DCTN2 (Dynactin subunit 2), Macaca mulatta

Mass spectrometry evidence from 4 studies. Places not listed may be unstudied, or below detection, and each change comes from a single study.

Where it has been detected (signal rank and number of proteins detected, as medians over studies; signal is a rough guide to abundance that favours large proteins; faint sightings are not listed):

pituitary gland: rank 460 of 7200 (1 study)
hippocampus: rank 450 of 5800 (1 study)
supramarginal gyrus: rank 460 of 6200 (1 study)
frontal pole: rank 500 of 6000 (1 study)
superior temporal gyrus: rank 510 of 6000 (1 study)
hypothalamus: rank 520 of 6100 (1 study)
aortic arch: rank 470 of 4800 (1 study)
skin of back: rank 590 of 5300 (1 study)
stomach: rank 690 of 6600 (1 study)
femoral artery: rank 510 of 3500 (1 study)
lung: rank 730 of 6200 (1 study)
uterus: rank 680 of 4800 (1 study)
adrenal gland: rank 850 of 7100 (1 study)
fallopian tube: rank 800 of 6400 (1 study)
spleen: rank 810 of 6400 (1 study)
carotid artery: rank 680 of 4500 (1 study)
ovary: rank 680 of 4400 (1 study)
dorsolateral prefrontal cortex: rank 350 of 1100 (1 study)
ileocecum: rank 790 of 5300 (1 study)
cecum: rank 910 of 6500 (1 study)
thymus: rank 1000 of 6800 (1 study)
thyroid gland: rank 880 of 5000 (1 study)
kidney: rank 950 of 5900 (1 study)
heart: rank 730 of 3300 (1 study)
pancreas: rank 920 of 5300 (1 study)
duodenum: rank 1000 of 5900 (1 study)
femoral vein: rank 770 of 3300 (1 study)
facial skin: rank 820 of 3400 (1 study)
entorhinal cortex: rank 540 of 1300 (1 study)
primary visual cortex: rank 550 of 1200 (1 study)
skeletal muscle: rank 720 of 2000 (1 study)
seminal plasma: rank 800 of 1600 (1 study)
liver: rank 2200 of 4900 (1 study)

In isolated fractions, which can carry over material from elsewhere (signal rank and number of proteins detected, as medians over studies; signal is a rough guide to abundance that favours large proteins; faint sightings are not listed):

prefrontal cortex, heat-stable fraction: rank 110 of 1200 (1 study)